CYP76C2 (Cytochrome P450 76C2) in Arabidopsis thaliana

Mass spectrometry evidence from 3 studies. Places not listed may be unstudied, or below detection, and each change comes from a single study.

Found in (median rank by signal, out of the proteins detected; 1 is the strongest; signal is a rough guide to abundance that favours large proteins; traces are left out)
- seed | #4200 of 7800 (1 study)
- whole plant | #7100 of 10000 (1 study)

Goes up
- Cvi-0 vs Col-0, imbibed seeds, polysomal fraction — seeds of Arabidopsis thaliana accession Cvi-0 vs seeds of Arabidopsis thaliana accession Col-0 — quantified only in Cvi IM poly (n=3)